Proteins secreted by the mouse Tm1 melanoma cell line into serum-free medium (1 to 234 of 936)

Tm1 is a tumorigenic melanoma line that was derived from Melan-a mouse melanocytes in a model of malignant transformation. Cells grown with the phorbol ester PMA were washed and kept for 24 hours in serum-free, phenol red-free medium. The conditioned medium was then cleared of cells, filtered and concentrated, and its proteins were identified by label-free mass spectrometry.

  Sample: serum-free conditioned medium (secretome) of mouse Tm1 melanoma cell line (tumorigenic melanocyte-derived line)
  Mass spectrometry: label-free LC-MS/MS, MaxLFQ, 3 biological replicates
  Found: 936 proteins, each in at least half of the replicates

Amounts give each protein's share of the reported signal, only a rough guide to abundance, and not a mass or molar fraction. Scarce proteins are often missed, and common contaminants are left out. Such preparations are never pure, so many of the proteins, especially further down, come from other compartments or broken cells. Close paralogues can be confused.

rank,symbol,accession,protein,share (%),detected in
1,Sparc,P07214,SPARC,4.2,3/3
2,Actb,P60710,"Actin, cytoplasmic 1",2.8,3/3
3,Ppia,P17742,Peptidyl-prolyl cis-trans isomerase A,2.7,3/3
4,Prdx1,P35700,Peroxiredoxin-1,2.7,3/3
5,Hspa8,P63017,Heat shock cognate 71 kDa protein,2.6,3/3
6,Ptgds,O09114,Prostaglandin-H2 D-isomerase,2.4,3/3
7,Nme1,P15532,Nucleoside diphosphate kinase A,2.2,3/3
8,Vim,P20152,Vimentin,2.1,3/3
9,Aldoa,P05064,Fructose-bisphosphate aldolase A,2.1,3/3
10,Pkm,P52480,Pyruvate kinase PKM,1.7,3/3
11,Hsp90ab1,P11499,Heat shock protein HSP 90-beta,1.7,3/3
12,Pgk1,P09411,Phosphoglycerate kinase 1,1.6,3/3
13,Eno1,P17182,Alpha-enolase,1.5,3/3
14,Eef1a1,P10126,Elongation factor 1-alpha 1,1.4,3/3
15,H4c1,P62806,Histone H4,1.3,3/3
16,Ldha,P06151,L-lactate dehydrogenase A chain,1.2,3/3
17,Tpi1,P17751,Triosephosphate isomerase,1.1,3/3
18,Hist1h2ap/Hist1h2ao/Hist1h2an/…,C0HKE9,Histone H2A type 1-P,1,3/3
19,Tyrp1,P07147,"5,6-dihydroxyindole-2-carboxylic acid oxidase",1,3/3
20,Lgals1,P16045,Galectin-1,0.93,3/3
21,Nme2,Q01768,Nucleoside diphosphate kinase B,0.93,3/3
22,Apoe,P08226,Apolipoprotein E,0.93,3/3
23,Gapdh,P16858,Glyceraldehyde-3-phosphate dehydrogenase,0.92,3/3
24,Tubb5,P99024,Tubulin beta-5 chain,0.88,3/3
25,Lgals3bp,Q07797,Galectin-3-binding protein,0.87,3/3
26,Eef2,P58252,Elongation factor 2,0.87,3/3
27,Cpe,Q00493,Carboxypeptidase E,0.83,3/3
28,Vcp,Q01853,Transitional endoplasmic reticulum ATPase,0.82,3/3
29,Hist1h2bp/H2bc12/H2bc4/…,Q8CGP2,Histone H2B type 1-P,0.8,3/3
30,Ywhae,P62259,14-3-3 protein epsilon,0.73,3/3
31,Msn,P26041,Moesin,0.71,3/3
32,Gstp1/Gstp2,P19157,Glutathione S-transferase P 1,0.69,3/3
33,Tcn2,O88968,Transcobalamin-2,0.69,3/3
34,Nucb1,Q02819,Nucleobindin-1,0.68,3/3
35,Pcolce,Q61398,Procollagen C-endopeptidase enhancer 1,0.66,3/3
36,Cst3,P21460,Cystatin-C,0.65,3/3
37,Psap,Q61207,Prosaposin,0.61,3/3
38,Pgam1,Q9DBJ1,Phosphoglycerate mutase 1,0.59,3/3
39,App,P12023,Amyloid-beta precursor protein,0.59,3/3
40,Tuba1b/Tuba4a,P05213,Tubulin alpha-1B chain,0.58,3/3
41,Aebp1,Q640N1,Adipocyte enhancer-binding protein 1,0.58,3/3
42,Ctsb,P10605,Cathepsin B,0.58,3/3
43,Pdia3,P27773,Protein disulfide-isomerase A3,0.58,3/3
44,Calm3/Calm2/Calm1,P0DP28,Calmodulin-3,0.53,3/3
45,Ywhaz,P63101,14-3-3 protein zeta/delta,0.53,3/3
46,Hsp90aa1,P07901,Heat shock protein HSP 90-alpha,0.51,3/3
47,Actn4,P57780,Alpha-actinin-4,0.51,3/3
48,C2,P21180,Complement C2,0.5,2/3
49,Hspa5,P20029,Endoplasmic reticulum chaperone BiP,0.5,3/3
50,Pebp1,P70296,Phosphatidylethanolamine-binding protein 1,0.48,3/3
51,Anxa5,P48036,Annexin A5,0.44,3/3
52,Hspg2,Q05793,Basement membrane-specific heparan sulfate proteoglycan core protein,0.44,3/3
53,Gpi,P06745,Glucose-6-phosphate isomerase,0.43,3/3
54,Cfl1,P18760,Cofilin-1,0.41,3/3
55,Plod1,Q9R0E2,"Procollagen-lysine,2-oxoglutarate 5-dioxygenase 1",0.41,3/3
56,B2m,P01887,Beta-2-microglobulin,0.4,3/3
57,Sod1,P08228,Superoxide dismutase [Cu-Zn],0.39,3/3
58,Arhgdia,Q99PT1,Rho GDP-dissociation inhibitor 1,0.39,3/3
59,Flna,Q8BTM8,Filamin-A,0.38,3/3
60,Mdh2,P08249,"Malate dehydrogenase, mitochondrial",0.37,3/3
61,H3c2,P84228,Histone H3.2,0.36,3/3
62,Gpnmb,Q99P91,Transmembrane glycoprotein NMB,0.33,3/3
63,Fasn,P19096,Fatty acid synthase,0.33,3/3
64,Prdx4,O08807,Peroxiredoxin-4,0.33,3/3
65,Adamts1,P97857,A disintegrin and metalloproteinase with thrombospondin motifs 1,0.32,3/3
66,Cltc,Q68FD5,Clathrin heavy chain 1,0.32,3/3
67,Dbi,P31786,Acyl-CoA-binding protein,0.32,3/3
68,Clstn1,Q9EPL2,Calsyntenin-1,0.32,3/3
69,Ctsd,P18242,Cathepsin D,0.32,3/3
70,Tkt,P40142,Transketolase,0.32,3/3
71,Ncl,P09405,Nucleolin,0.3,3/3
72,Ugp2,Q91ZJ5,UTP--glucose-1-phosphate uridylyltransferase,0.3,3/3
73,Serpinf1,P97298,Pigment epithelium-derived factor,0.3,3/3
74,P4hb,P09103,Protein disulfide-isomerase,0.29,3/3
75,Gstm1,P10649,Glutathione S-transferase Mu 1,0.29,3/3
76,Txn,P10639,Thioredoxin,0.28,3/3
77,Tpm1,P58771,Tropomyosin alpha-1 chain,0.27,3/3
78,Mdh1,P14152,"Malate dehydrogenase, cytoplasmic",0.26,3/3
79,Pgd,Q9DCD0,"6-phosphogluconate dehydrogenase, decarboxylating",0.26,3/3
80,Masp1,P98064,Mannan-binding lectin serine protease 1,0.25,3/3
81,Gdi2,Q61598,Rab GDP dissociation inhibitor beta,0.25,3/3
82,Hspe1,Q64433,"10 kDa heat shock protein, mitochondrial",0.24,3/3
83,Akr1a1,Q9JII6,Aldo-keto reductase family 1 member A1,0.24,3/3
84,Myh9,Q8VDD5,Myosin-9,0.24,3/3
85,Hsp90b1,P08113,Endoplasmin,0.22,3/3
86,Ldhb,P16125,L-lactate dehydrogenase B chain,0.22,3/3
87,Prdx6,O08709,Peroxiredoxin-6,0.22,3/3
88,Hint1,P70349,Adenosine 5'-monophosphoramidase HINT1,0.21,3/3
89,Cdh2,P15116,Cadherin-2,0.21,3/3
90,Sptan1,P16546,"Spectrin alpha chain, non-erythrocytic 1",0.21,3/3
91,Lmna,P48678,Prelamin-A/C,0.2,3/3
92,Fkbp4,P30416,Peptidyl-prolyl cis-trans isomerase FKBP4,0.2,3/3
93,Hspa4,Q61316,Heat shock 70 kDa protein 4,0.2,3/3
94,Psat1,Q99K85,Phosphoserine aminotransferase,0.2,3/3
95,Hnrnpa2b1,O88569,Heterogeneous nuclear ribonucleoproteins A2/B1,0.2,3/3
96,Calr,P14211,Calreticulin,0.2,3/3
97,Tpm3,P21107,Tropomyosin alpha-3 chain,0.2,3/3
98,Ckb,Q04447,Creatine kinase B-type,0.19,3/3
99,Dct,P29812,L-dopachrome tautomerase,0.19,3/3
100,Npm1,Q61937,Nucleophosmin,0.19,3/3
101,Eif5a,P63242,Eukaryotic translation initiation factor 5A-1,0.19,3/3
102,Mif,P34884,Macrophage migration inhibitory factor,0.19,3/3
103,Vat1,Q62465,Synaptic vesicle membrane protein VAT-1 homolog,0.19,3/3
104,Pgm1,Q9D0F9,Phosphoglucomutase-1,0.19,3/3
105,Agt,P11859,Angiotensinogen,0.18,3/3
106,Fabp5,Q05816,Fatty acid-binding protein 5,0.18,3/3
107,Got1,P05201,"Aspartate aminotransferase, cytoplasmic",0.18,3/3
108,Dpysl2,O08553,Dihydropyrimidinase-related protein 2,0.18,3/3
109,Eif4a1,P60843,Eukaryotic initiation factor 4A-I,0.17,3/3
110,Hspd1,P63038,"60 kDa heat shock protein, mitochondrial",0.17,3/3
111,Kpnb1,P70168,Importin subunit beta-1,0.17,3/3
112,Timp2,P25785,Metalloproteinase inhibitor 2,0.16,3/3
113,Prdx2,Q61171,Peroxiredoxin-2,0.16,3/3
114,Got2,P05202,"Aspartate aminotransferase, mitochondrial",0.16,3/3
115,Gpc1,Q9QZF2,Glypican-1,0.16,3/3
116,Ppib,P24369,Peptidyl-prolyl cis-trans isomerase B,0.16,3/3
117,Gsn,P13020,Gelsolin,0.16,3/3
118,Wdr1,O88342,WD repeat-containing protein 1,0.16,3/3
119,Ftl1,P29391,Ferritin light chain 1,0.16,3/3
120,Ctsz,Q9WUU7,Cathepsin Z,0.16,3/3
121,Tpt1,P63028,Translationally-controlled tumor protein,0.16,3/3
122,Pmel,Q60696,Melanocyte protein PMEL,0.16,2/3
123,Enpp2,Q9R1E6,Autotaxin,0.16,3/3
124,Lta4h,P24527,Leukotriene A-4 hydrolase,0.15,3/3
125,H1-2,P15864,Histone H1.2,0.15,3/3
126,Sptbn1,Q62261,"Spectrin beta chain, non-erythrocytic 1",0.15,3/3
127,Pabpc1,P29341,Polyadenylate-binding protein 1,0.15,3/3
128,Nrcam,Q810U4,Neuronal cell adhesion molecule,0.14,3/3
129,Atox1,O08997,Copper transport protein ATOX1,0.14,3/3
130,Rplp2,P99027,Large ribosomal subunit protein P2,0.14,3/3
131,Hmcn1,D3YXG0,Hemicentin-1,0.13,3/3
132,Set,Q9EQU5,Protein SET,0.13,3/3
133,Ywhag,P61982,14-3-3 protein gamma,0.13,3/3
134,Atp6ap1,Q9R1Q9,V-type proton ATPase subunit S1,0.13,3/3
135,Calu,O35887,Calumenin,0.13,3/3
136,Myl6,Q60605,Myosin light polypeptide 6,0.13,3/3
137,Rpl10a,P53026,Large ribosomal subunit protein uL1,0.13,3/3
138,Npc2,Q9Z0J0,NPC intracellular cholesterol transporter 2,0.13,3/3
139,Ipo5,Q8BKC5,Importin-5,0.13,3/3
140,St13,Q99L47,Hsc70-interacting protein,0.13,3/3
141,Grn,P28798,Progranulin,0.13,3/3
142,Hnrnpk,P61979,Heterogeneous nuclear ribonucleoprotein K,0.13,3/3
143,Stip1,Q60864,Stress-induced-phosphoprotein 1,0.13,3/3
144,Hnrnpab,Q99020,Heterogeneous nuclear ribonucleoprotein A/B,0.12,3/3
145,Dkk3,Q9QUN9,Dickkopf-related protein 3,0.12,3/3
146,Hmgb1,P63158,High mobility group protein B1,0.12,3/3
147,Cp,Q61147,Ceruloplasmin,0.12,3/3
148,Vcl,Q64727,Vinculin,0.11,3/3
149,Hspa9,P38647,"Stress-70 protein, mitochondrial",0.11,3/3
150,Eef1g,Q9D8N0,Elongation factor 1-gamma,0.11,3/3
151,Ddx39b,Q9Z1N5,Spliceosome RNA helicase Ddx39b,0.11,3/3
152,Ywhab,Q9CQV8,14-3-3 protein beta/alpha,0.11,3/3
153,Ahcy,P50247,Adenosylhomocysteinase,0.11,3/3
154,Actr3,Q99JY9,Actin-related protein 3,0.11,3/3
155,Pdia4,P08003,Protein disulfide-isomerase A4,0.11,3/3
156,Uba52/Rps27a/Ubb/…,P62984,Ubiquitin-ribosomal protein eL40 fusion protein,0.11,3/3
157,Tln1,P26039,Talin-1,0.11,3/3
158,Fbln5,Q9WVH9,Fibulin-5,0.11,2/3
159,Rpl5,P47962,Large ribosomal subunit protein uL18,0.11,3/3
160,Gm2a,Q60648,Ganglioside GM2 activator,0.1,3/3
161,Akr1b1,P45376,Aldo-keto reductase family 1 member B1,0.1,3/3
162,Ganab,Q8BHN3,Neutral alpha-glucosidase AB,0.1,3/3
163,Eef1d,P57776,Elongation factor 1-delta,0.1,3/3
164,Cct8,P42932,T-complex protein 1 subunit theta,0.1,3/3
165,Anxa2,P07356,Annexin A2,0.1,3/3
166,Atp6v1a,P50516,V-type proton ATPase catalytic subunit A,0.1,3/3
167,Gars1,Q9CZD3,Glycine--tRNA ligase,0.1,3/3
168,Me1,P06801,NADP-dependent malic enzyme,0.1,3/3
169,Aco2,Q99KI0,"Aconitate hydratase, mitochondrial",0.099,3/3
170,Ca6,P18761,Carbonic anhydrase 6,0.099,3/3
171,Gaa,P70699,Lysosomal alpha-glucosidase,0.098,3/3
172,Adamts4,Q8BNJ2,A disintegrin and metalloproteinase with thrombospondin motifs 4,0.098,3/3
173,Fn1,P11276,Fibronectin,0.095,3/3
174,Glod4,Q9CPV4,Glyoxalase domain-containing protein 4,0.094,3/3
175,Pcbp1,P60335,Poly(rC)-binding protein 1,0.093,3/3
176,Fbln1,Q08879,Fibulin-1,0.092,3/3
177,Hyou1,Q9JKR6,Hypoxia up-regulated protein 1,0.091,3/3
178,Sdf4,Q61112,45 kDa calcium-binding protein,0.091,3/3
179,Agrn,A2ASQ1,Agrin,0.09,3/3
180,Dync1h1,Q9JHU4,Cytoplasmic dynein 1 heavy chain 1,0.089,3/3
181,Psma7,Q9Z2U0,Proteasome subunit alpha type-7,0.088,3/3
182,Ywhah,P68510,14-3-3 protein eta,0.088,3/3
183,Cyb5a,P56395,Cytochrome b5,0.086,3/3
184,Uap1l1,Q3TW96,UDP-N-acetylhexosamine pyrophosphorylase-like protein 1,0.086,3/3
185,Cbx3,P23198,Chromobox protein homolog 3,0.086,3/3
186,Cap1,P40124,Adenylyl cyclase-associated protein 1,0.086,3/3
187,Taldo1,Q93092,Transaldolase,0.085,3/3
188,Spp1,P10923,Osteopontin,0.084,3/3
189,Uba1,Q02053,Ubiquitin-like modifier-activating enzyme 1,0.082,3/3
190,Plec,Q9QXS1,Plectin,0.082,3/3
191,Ppp2r1a,Q76MZ3,Serine/threonine-protein phosphatase 2A 65 kDa regulatory subunit A alpha isoform,0.082,3/3
192,Fkbp3,Q62446,Peptidyl-prolyl cis-trans isomerase FKBP3,0.081,3/3
193,Rpsa,P14206,Small ribosomal subunit protein uS2,0.081,3/3
194,Psma6,Q9QUM9,Proteasome subunit alpha type-6,0.081,3/3
195,Ran,P62827,GTP-binding nuclear protein Ran,0.081,3/3
196,Psma3,O70435,Proteasome subunit alpha type-3,0.08,3/3
197,Anxa6,P14824,Annexin A6,0.079,3/3
198,Psma1,Q9R1P4,Proteasome subunit alpha type-1,0.079,3/3
199,Ywhaq,P68254,14-3-3 protein theta,0.073,3/3
200,Chadl,E9Q7T7,Chondroadherin-like protein,0.073,3/3
201,Rps3,P62908,Small ribosomal subunit protein uS3,0.073,3/3
202,Pgls,Q9CQ60,6-phosphogluconolactonase,0.072,3/3
203,Eef1b,O70251,Elongation factor 1-beta,0.071,3/3
204,Atp5f1a,Q03265,"ATP synthase F(1) complex subunit alpha, mitochondrial",0.071,3/3
205,Pdcd6ip,Q9WU78,Programmed cell death 6-interacting protein,0.071,3/3
206,Pltp,P55065,Phospholipid transfer protein,0.07,2/3
207,Cotl1,Q9CQI6,Coactosin-like protein,0.07,3/3
208,Gstm2,P15626,Glutathione S-transferase Mu 2,0.069,3/3
209,Dag1,Q62165,Dystroglycan 1,0.068,3/3
210,Rpl6,P47911,Large ribosomal subunit protein eL6,0.068,3/3
211,Asns,Q61024,Asparagine synthetase [glutamine-hydrolyzing],0.067,3/3
212,Anxa1,P10107,Annexin A1,0.067,3/3
213,Ube2l3,P68037,Ubiquitin-conjugating enzyme E2 L3,0.067,3/3
214,Tubb4b,P68372,Tubulin beta-4B chain,0.067,3/3
215,Arpc4,P59999,Actin-related protein 2/3 complex subunit 4,0.066,3/3
216,Acly,Q91V92,ATP-citrate synthase,0.066,3/3
217,Capzb,P47757,F-actin-capping protein subunit beta,0.065,3/3
218,Tinagl1,Q99JR5,Tubulointerstitial nephritis antigen-like,0.065,3/3
219,Pa2g4,P50580,Proliferation-associated protein 2G4,0.064,3/3
220,Psmb5,O55234,Proteasome subunit beta type-5,0.064,3/3
221,Sdcbp,O08992,Syntenin-1,0.063,3/3
222,Igfbp4,P47879,Insulin-like growth factor-binding protein 4,0.062,2/3
223,Scpep1,Q920A5,Retinoid-inducible serine carboxypeptidase,0.062,3/3
224,Cse1l,Q9ERK4,Exportin-2,0.061,2/3
225,Glo1,Q9CPU0,Lactoylglutathione lyase,0.061,3/3
226,Lamb2,Q61292,Laminin subunit beta-2,0.061,3/3
227,Usp5,P56399,Ubiquitin carboxyl-terminal hydrolase 5,0.061,3/3
228,Ecm1,Q61508,Extracellular matrix protein 1,0.061,3/3
229,Hnrnpa1,P49312,Heterogeneous nuclear ribonucleoprotein A1,0.06,3/3
230,Lamc1,P02468,Laminin subunit gamma-1,0.06,3/3
231,Canx,P35564,Calnexin,0.059,3/3
232,Ube2v1/Ube2v2,Q9CZY3,Ubiquitin-conjugating enzyme E2 variant 1,0.059,3/3
233,Rplp0,P14869,Large ribosomal subunit protein uL10,0.059,3/3
234,Serbp1,Q9CY58,SERPINE1 mRNA-binding protein 1,0.059,3/3

The most abundant protein is the matricellular protein SPARC. Other secreted proteins, including prostaglandin-H2 D-isomerase, galectin-1, apolipoprotein E and cystatin C, sit alongside the pigment enzyme Tyrp1. Glycolytic enzymes such as aldolase, pyruvate kinase, enolase and lactate dehydrogenase, together with chaperones and histones, are prominent, a common feature of conditioned media that can reflect release from dying cells or extracellular vesicles rather than classical secretion.